60S ribosomal protein L13 (I79_000212) in Cricetulus griseus

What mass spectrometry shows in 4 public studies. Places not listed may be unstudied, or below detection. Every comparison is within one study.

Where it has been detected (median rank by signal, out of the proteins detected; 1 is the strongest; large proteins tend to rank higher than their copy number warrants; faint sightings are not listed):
CHO-K1GS cells — #47 of 4700 (1 study)
CHO-K1 cells — #110 of 4400 (3 studies, 80 to 930)

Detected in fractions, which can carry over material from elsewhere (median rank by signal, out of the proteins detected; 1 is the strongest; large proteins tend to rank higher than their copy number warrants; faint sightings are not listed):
CHO cells, subcellular fractions pooled — #60 of 4600 (1 study)